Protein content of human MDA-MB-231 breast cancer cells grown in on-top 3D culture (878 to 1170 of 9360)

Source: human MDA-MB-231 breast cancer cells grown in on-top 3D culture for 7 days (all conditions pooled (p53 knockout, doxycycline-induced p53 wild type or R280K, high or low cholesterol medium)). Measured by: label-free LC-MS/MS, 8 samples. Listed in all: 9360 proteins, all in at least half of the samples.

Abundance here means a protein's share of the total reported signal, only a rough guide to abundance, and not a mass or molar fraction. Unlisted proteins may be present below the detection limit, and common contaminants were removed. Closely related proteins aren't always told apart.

Rab GDP dissociation inhibitor alpha (GDI1): 0.021%; 2',3'-cyclic-nucleotide 3'-phosphodiesterase (CNP): 0.021%; Phosphatidylethanolamine-binding protein 1 (PEBP1): 0.021%; Large ribosomal subunit protein mL45 (MRPL45): 0.02%; ATP synthase F(0) complex subunit f, mitochondrial (ATP5MF): 0.02%; GTP:AMP phosphotransferase AK3, mitochondrial (AK3): 0.02%; Transducin beta-like protein 3 (TBL3): 0.02%; RNA-binding protein 8A (RBM8A): 0.02%; Amyloid beta precursor like protein 2 (APLP2): 0.02%; Annexin A7 (ANXA7): 0.02%; Nucleolar complex protein 2 homolog (NOC2L): 0.02%; Acidic leucine-rich nuclear phosphoprotein 32 family member B (ANP32B): 0.02%; NEDD8-conjugating enzyme Ubc12 (UBE2M): 0.02%; U4/U6 small nuclear ribonucleoprotein Prp3 (PRPF3): 0.02%; Eukaryotic translation initiation factor 5A-1 (EIF5A): 0.02%; Serine beta-lactamase-like protein LACTB, mitochondrial (LACTB): 0.02%; Transmembrane 9 superfamily member 4 (TM9SF4): 0.02%; Actin-related protein 2/3 complex subunit 1B (ARPC1B): 0.02%; DNA (cytosine-5)-methyltransferase 1 (DNMT1): 0.02%; Sideroflexin-3 (SFXN3): 0.02%; Structural maintenance of chromosomes protein 4 (SMC4): 0.02%; Plasma membrane calcium-transporting ATPase 4 (ATP2B4): 0.02%; Cytochrome b-c1 complex subunit Rieske, mitochondrial (UQCRFS1): 0.02%; Ras-related protein Rab-43 (RAB43): 0.02%; ATP-dependent RNA helicase DDX42 (DDX42): 0.02%; S-phase kinase-associated protein 1 (SKP1): 0.02%.
Stomatin-like protein 2, mitochondrial (STOML2): 0.02%; Lanosterol 14-alpha demethylase (CYP51A1): 0.02%; Nuclear pore complex protein Nup160 (NUP160): 0.02%; 3-ketoacyl-CoA thiolase, mitochondrial (ACAA2): 0.02%; 26S proteasome non-ATPase regulatory subunit 14 (PSMD14): 0.02%; Constitutive coactivator of PPAR-gamma-like protein 1 (FAM120A): 0.02%; N-acetylneuraminate-9-phosphate synthase (NANS): 0.02%; Branched-chain-amino-acid aminotransferase, mitochondrial (BCAT2): 0.02%; eIF5-mimic protein 2 (BZW1): 0.02%; Isocitrate dehydrogenase [NADP], mitochondrial (IDH2): 0.02%; All-trans-retinol 13,14-reductase (RETSAT): 0.02%; Calponin-2 (CNN2): 0.019%; Matrix metalloproteinase-14 (MMP14): 0.019%; Ubiquitin carboxyl-terminal hydrolase 5 (USP5): 0.019%; Eukaryotic translation initiation factor 5 (EIF5): 0.019%; Neutral cholesterol ester hydrolase 1 (NCEH1): 0.019%; Proteasome activator complex subunit 3 (PSME3): 0.019%; Protein PRRC2C (PRRC2C): 0.019%; Mitochondrial import inner membrane translocase subunit Tim13 (TIMM13): 0.019%; Neuroplastin (NPTN): 0.019%; Cyclin-dependent kinase 1 (CDK1): 0.019%; NADH-ubiquinone oxidoreductase 75 kDa subunit, mitochondrial (NDUFS1): 0.019%; Voltage-gated monoatomic cation channel TMEM109 (TMEM109): 0.019%; Cytochrome c (CYCS): 0.019%; Succinate--CoA ligase [GDP-forming] subunit beta, mitochondrial (SUCLG2): 0.019%; Plastin-3 (PLS3): 0.019%.
Eukaryotic translation initiation factor 4H (EIF4H): 0.019%; Kinesin-1 heavy chain (KIF5B): 0.019%; NF-kappa-B-repressing factor (NKRF): 0.019%; Probable ATP-dependent RNA helicase DDX23 (DDX23): 0.019%; ATP-dependent 6-phosphofructokinase, liver type (PFKL): 0.019%; BAG family molecular chaperone regulator 2 (BAG2): 0.019%; Integrin alpha-6 (ITGA6): 0.019%; High mobility group protein B3 (HMGB3): 0.019%; Protein S100-A13 (S100A13): 0.019%; Adenylosuccinate synthetase isozyme 2 (ADSS2): 0.019%; Guanine nucleotide-binding protein G(s) subunit alpha isoforms short (GNAS): 0.019%; EH domain-containing protein 4 (EHD4): 0.019%; Double-stranded RNA-binding protein Staufen homolog 1 (STAU1): 0.019%; ADP-ribosylation factor 6 (ARF6): 0.019%; Importin-4 (IPO4): 0.019%; Asparagine synthetase [glutamine-hydrolyzing] (ASNS): 0.019%; Cytochrome c oxidase subunit 5A, mitochondrial (COX5A): 0.019%; Dynamin-2 (DNM2): 0.019%; Activated RNA polymerase II transcriptional coactivator p15 (SUB1): 0.019%; Outer mitochondrial transmembrane helix translocase (ATAD1): 0.019%; Malectin (MLEC): 0.019%; Apoptotic chromatin condensation inducer in the nucleus (ACIN1): 0.019%; Alpha-mannosidase 2 (MAN2A1): 0.019%; Beta-galactosidase (GLB1): 0.019%; Squalene synthase (FDFT1): 0.019%; Complement C3 (C3): 0.019%.
NudC domain-containing protein 1 (NUDCD1): 0.019%; Guanine nucleotide-binding protein-like 3 (GNL3): 0.019%; Tyrosine-protein phosphatase non-receptor type 11 (PTPN11): 0.018%; NADPH:adrenodoxin oxidoreductase, mitochondrial (FDXR): 0.018%; Regulation of nuclear pre-mRNA domain-containing protein 1B (RPRD1B): 0.018%; tRNA methyltransferase 10 homolog C (TRMT10C): 0.018%; Long-chain-fatty-acid--CoA ligase 5 (ACSL5): 0.018%; RRP12-like protein (RRP12): 0.018%; Programmed cell death protein 5 (PDCD5): 0.018%; Acylglycerol kinase, mitochondrial (AGK): 0.018%; DnaJ homolog subfamily C member 13 (DNAJC13): 0.018%; Adenylosuccinate lyase (ADSL): 0.018%; Vacuolar protein sorting-associated protein 26A (VPS26A): 0.018%; Large ribosomal subunit protein uL22m (MRPL22): 0.018%; NPC intracellular cholesterol transporter 2 (NPC2): 0.018%; Proteasome subunit beta type-6 (PSMB6): 0.018%; Casein kinase II subunit alpha (CSNK2A1): 0.018%; WD repeat-containing protein 36 (WDR36): 0.018%; U2 snRNP-associated SURP motif-containing protein (U2SURP): 0.018%; NADH dehydrogenase [ubiquinone] 1 beta subcomplex subunit 10 (NDUFB10): 0.018%; Dolichyl-diphosphooligosaccharide--protein glycosyltransferase subunit STT3B (STT3B): 0.018%; Large proline-rich protein BAG6 (BAG6): 0.018%; Protein virilizer homolog (VIRMA): 0.018%; Sorting and assembly machinery component 50 homolog (SAMM50): 0.018%; Tropomyosin alpha-4 chain (TPM4): 0.018%; BOS complex subunit NCLN (NCLN): 0.018%.
Aldehyde dehydrogenase family 3 member A2 (ALDH3A2): 0.018%; Serine-threonine kinase receptor-associated protein (STRAP): 0.018%; FAS-associated factor 2 (FAF2): 0.018%; Derlin-1 (DERL1): 0.018%; Ras-related protein Rab-18 (RAB18): 0.018%; ADP/ATP translocase 1 (SLC25A4): 0.018%; CTP synthase 1 (CTPS1): 0.018%; Ribosome maturation protein SBDS (SBDS): 0.018%; AP-1 complex subunit beta-1 (AP1B1): 0.018%; SUN domain-containing protein 1 (SUN1): 0.018%; SRSF protein kinase 1 (SRPK1): 0.018%; 26S proteasome regulatory subunit 6B (PSMC4): 0.018%; Mitogen-activated protein kinase 14 (MAPK14): 0.018%; Small ribosomal subunit protein mS22 (MRPS22): 0.018%; Protein transport protein Sec24C (SEC24C): 0.018%; HLA class I histocompatibility antigen, alpha chain G (HLA-G): 0.018%; SEC23-interacting protein (SEC23IP): 0.018%; Double-strand break repair protein MRE11 (MRE11): 0.018%; 5'-3' exonuclease PLD3 (PLD3): 0.018%; Dipeptidyl peptidase 3 (DPP3): 0.018%; Methylcrotonoyl-CoA carboxylase beta chain, mitochondrial (MCCC2): 0.018%; Small subunit processome component 20 homolog (UTP20): 0.017%; RNA-binding protein EWS (EWSR1): 0.017%; Cytoplasmic FMR1-interacting protein 1 (CYFIP1): 0.017%; Mitochondrial 2-oxoglutarate/malate carrier protein (SLC25A11): 0.017%; LEM domain-containing protein 2 (LEMD2): 0.017%.
Nuclear pore complex protein Nup133 (NUP133): 0.017%; Purine nucleoside phosphorylase (PNP): 0.017%; Cytochrome b-c1 complex subunit 7 (UQCRB): 0.017%; Cell division cycle 5-like protein (CDC5L): 0.017%; Mitochondrial-processing peptidase subunit beta (PMPCB): 0.017%; NSFL1 cofactor p47 (NSFL1C): 0.017%; DnaJ homolog subfamily B member 1 (DNAJB1): 0.017%; AP-3 complex subunit beta-1 (AP3B1): 0.017%; Endothelin-converting enzyme 1 (ECE1): 0.017%; Nicastrin (NCSTN): 0.017%; Complex I assembly factor ACAD9, mitochondrial (ACAD9): 0.017%; Coronin-1B (CORO1B): 0.017%; Putative phospholipase B-like 2 (PLBD2): 0.017%; YLP motif-containing protein 1 (YLPM1): 0.017%; Protein PRRC2A (PRRC2A): 0.017%; Cleavage and polyadenylation specificity factor subunit 7 (CPSF7): 0.017%; Peptidyl-prolyl cis-trans isomerase-like 1 (PPIL1): 0.017%; Glutathione synthetase (GSS): 0.017%; 1,4-alpha-glucan-branching enzyme (GBE1): 0.017%; Isobutyryl-CoA dehydrogenase, mitochondrial (ACAD8): 0.017%; Putative RNA-binding protein Luc7-like 2 (LUC7L2): 0.017%; U5 small nuclear ribonucleoprotein 40 kDa protein (SNRNP40): 0.017%; N-acetylglucosamine-6-sulfatase (GNS): 0.017%; Complement component 1 Q subcomponent-binding protein, mitochondrial (C1QBP): 0.017%; Monocarboxylate transporter 4 (SLC16A3): 0.017%; Protein mono-ADP-ribosyltransferase PARP4 (PARP4): 0.017%.
182 kDa tankyrase-1-binding protein (TNKS1BP1): 0.017%; FAST kinase domain-containing protein 4 (TBRG4): 0.017%; Mitochondrial antiviral-signaling protein (MAVS): 0.017%; GDP-fucose protein O-fucosyltransferase 1 (POFUT1): 0.017%; Phosphoserine aminotransferase (PSAT1): 0.017%; Endoplasmic reticulum transmembrane helix translocase (ATP13A1): 0.017%; Pinin (PNN): 0.017%; Actin-like protein 6A (ACTL6A): 0.017%; Cleavage stimulation factor subunit 3 (CSTF3): 0.017%; Tripeptidyl-peptidase 1 (TPP1): 0.017%; Signal recognition particle receptor subunit beta (SRPRB): 0.017%; Large ribosomal subunit protein mL39 (MRPL39): 0.017%; Epidermal growth factor receptor kinase substrate 8-like protein 2 (EPS8L2): 0.017%; Guanine nucleotide-binding protein G(I)/G(S)/G(T) subunit beta-1 (GNB1): 0.017%; Serine/threonine-protein kinase OSR1 (OXSR1): 0.017%; U4/U6 small nuclear ribonucleoprotein Prp4 (PRPF4): 0.017%; Nucleoporin NUP188 (NUP188): 0.017%; RNA-binding protein FXR1 (FXR1): 0.017%; Transforming protein RhoA (RHOA): 0.017%; Procollagen-lysine,2-oxoglutarate 5-dioxygenase 2 (PLOD2): 0.016%; Protein FAM184A (FAM184A): 0.016%; Septin-11 (SEPTIN11): 0.016%; Prolyl 4-hydroxylase subunit alpha-1 (P4HA1): 0.016%; Peroxidasin homolog (PXDN): 0.016%; Mitochondrial dicarboxylate carrier (SLC25A10): 0.016%; Patatin-like phospholipase domain-containing protein 6 (PNPLA6): 0.016%.
Afadin (AFDN): 0.016%; RNA-binding Raly-like protein (RALYL): 0.016%; Laminin subunit beta-2 (LAMB2): 0.016%; Splicing factor 3A subunit 3 (SF3A3): 0.016%; Large ribosomal subunit protein mL44 (MRPL44): 0.016%; Scaffold attachment factor B1 (SAFB): 0.016%; Drebrin (DBN1): 0.016%; Nuclear pore complex protein Nup107 (NUP107): 0.016%; NADH dehydrogenase [ubiquinone] 1 alpha subcomplex subunit 13 (NDUFA13): 0.016%; Large ribosomal subunit protein uL13m (MRPL13): 0.016%; POTE ankyrin domain family member F (POTEF): 0.016%; Transport and Golgi organization protein 1 homolog (MIA3): 0.016%; Chondroitin sulfate proteoglycan 4 (CSPG4): 0.016%; NADH dehydrogenase [ubiquinone] 1 alpha subcomplex subunit 9, mitochondrial (NDUFA9): 0.016%; Platelet-activating factor acetylhydrolase IB subunit beta (PAFAH1B1): 0.016%; TGF-beta receptor type-2 (TGFBR2): 0.016%; T-complex protein 1 subunit zeta-2 (CCT6B): 0.016%; Lysosomal alpha-glucosidase (GAA): 0.016%; Delta(24)-sterol reductase (DHCR24): 0.016%; Stathmin-2 (STMN2): 0.016%; Golgin subfamily A member 4 (GOLGA4): 0.016%; Large ribosomal subunit protein eL42 (RPL36A): 0.016%; Serine/threonine-protein phosphatase PGAM5, mitochondrial (PGAM5): 0.016%; Mesencephalic astrocyte-derived neurotrophic factor (MANF): 0.016%; Myeloid-associated differentiation marker (MYADM): 0.016%; Serpin B9 (SERPINB9): 0.016%.
Glycogen phosphorylase, liver form (PYGL): 0.016%; 3-mercaptopyruvate sulfurtransferase (MPST): 0.016%; Prostaglandin E synthase (PTGES): 0.016%; Treacle protein (TCOF1): 0.016%; Oligoribonuclease, mitochondrial (REXO2): 0.016%; Acetyl-CoA acetyltransferase, cytosolic (ACAT2): 0.016%; Cell migration-inducing and hyaluronan-binding protein (CEMIP): 0.016%; Cytochrome b5 (CYB5A): 0.016%; PDZ and LIM domain protein 7 (PDLIM7): 0.016%; 14-3-3 protein eta (YWHAH): 0.016%; AH receptor-interacting protein (AIP): 0.016%; Signal peptidase complex subunit 3 (SPCS3): 0.016%; Signal recognition particle subunit SRP54 (SRP54): 0.016%; Ubiquitin thioesterase OTUB1 (OTUB1): 0.016%; BAR/IMD domain-containing adapter protein 2 (BAIAP2): 0.016%; Eukaryotic translation elongation factor 1 epsilon-1 (EEF1E1): 0.016%; SUN domain-containing protein 2 (SUN2): 0.016%; Flap endonuclease 1 (FEN1): 0.016%; Estradiol 17-beta-dehydrogenase 11 (HSD17B11): 0.016%; Ras-related protein Rab-11B (RAB11B): 0.016%; Ribosome biogenesis protein BOP1 (BOP1): 0.016%; Cleavage and polyadenylation specificity factor subunit 1 (CPSF1): 0.016%; Transducin beta-like protein 2 (TBL2): 0.016%; Probable ATP-dependent RNA helicase DDX47 (DDX47): 0.016%; Glycogen debranching enzyme (AGL): 0.016%; Protein arginine N-methyltransferase 5 (PRMT5): 0.016%.
Zinc finger RNA-binding protein (ZFR): 0.016%; Eukaryotic initiation factor 4A-II (EIF4A2): 0.016%; Nascent polypeptide-associated complex subunit alpha, muscle-specific form (NACA): 0.016%; Ras-related protein Rab-27A (RAB27A): 0.016%; Ubiquitin carboxyl-terminal hydrolase 39 (USP39): 0.016%; Rap1 GTPase-GDP dissociation stimulator 1 (RAP1GDS1): 0.016%; Symplekin (SYMPK): 0.016%; Adenylate kinase isoenzyme 1 (AK1): 0.015%; Regulator of microtubule dynamics protein 1 (RMDN1): 0.015%; EGF-like repeat and discoidin I-like domain-containing protein 3 (EDIL3): 0.015%; Ubiquitin carboxyl-terminal hydrolase 7 (USP7): 0.015%; Polymerase delta-interacting protein 2 (POLDIP2): 0.015%; G-rich sequence factor 1 (GRSF1): 0.015%; Prefoldin subunit 2 (PFDN2): 0.015%; Fumarate hydratase, mitochondrial (FH): 0.015%; Ras-related protein Rab-5C (RAB5C): 0.015%; cAMP-dependent protein kinase type II-alpha regulatory subunit (PRKAR2A): 0.015%; Tryptophan--tRNA ligase, cytoplasmic (WARS1): 0.015%; DNA topoisomerase 2-beta (TOP2B): 0.015%; Eukaryotic translation initiation factor 3 subunit K (EIF3K): 0.015%; U1 small nuclear ribonucleoprotein A (SNRPA): 0.015%; Cytoplasmic aconitate hydratase (ACO1): 0.015%; Small nuclear ribonucleoprotein-associated proteins B and B' (SNRPB): 0.015%; U4/U6.U5 tri-snRNP-associated protein 1 (SART1): 0.015%; Omega-amidase NIT2 (NIT2): 0.015%; Glyoxalase domain-containing protein 4 (GLOD4): 0.015%.
E3 ubiquitin-protein ligase HECTD1 (HECTD1): 0.015%; MMS19 nucleotide excision repair protein homolog (MMS19): 0.015%; Cytochrome P450 1B1 (CYP1B1): 0.015%; Growth hormone-inducible transmembrane protein (GHITM): 0.015%; Endophilin-A2 (SH3GL1): 0.015%; Retinol dehydrogenase 11 (RDH11): 0.015%; Tight junction protein 1 (TJP1): 0.015%; Pumilio homolog 3 (PUM3): 0.015%; Protein AHNAK2 (AHNAK2): 0.015%; Diablo IAP-binding mitochondrial protein (DIABLO): 0.015%; Eukaryotic translation initiation factor 4E (EIF4E): 0.015%; Cell division cycle and apoptosis regulator protein 1 (CCAR1): 0.015%; Mitochondrial carrier homolog 2 (MTCH2): 0.015%; Exportin-5 (XPO5): 0.015%; Golgi resident protein GCP60 (ACBD3): 0.015%; Myosin-10 (MYH10): 0.015%; Metastasis-associated protein MTA2 (MTA2): 0.015%; Signal transducer and activator of transcription 3 (STAT3): 0.015%; Echinoderm microtubule-associated protein-like 4 (EML4): 0.015%; Golgi-specific brefeldin A-resistance guanine nucleotide exchange factor 1 (GBF1): 0.015%; Sister chromatid cohesion protein PDS5 homolog A (PDS5A): 0.015%; DNA-directed RNA polymerase II subunit RPB2 (POLR2B): 0.015%; Isocitrate dehydrogenase [NAD] subunit beta, mitochondrial (IDH3B): 0.015%; 26S proteasome non-ATPase regulatory subunit 4 (PSMD4): 0.015%; Exosome RNA helicase MTR4 (MTREX): 0.015%; Nck-associated protein 1 (NCKAP1): 0.015%.
26S proteasome non-ATPase regulatory subunit 7 (PSMD7): 0.015%; Thyroid receptor-interacting protein 11 (TRIP11): 0.015%; Small ribosomal subunit protein mS23 (MRPS23): 0.015%; Large ribosomal subunit protein uL2 (RPL8): 0.015%; Mitogen-activated protein kinase 1 (MAPK1): 0.015%; Large ribosomal subunit protein mL38 (MRPL38): 0.015%; Transcription elongation factor SPT6 (SUPT6H): 0.015%.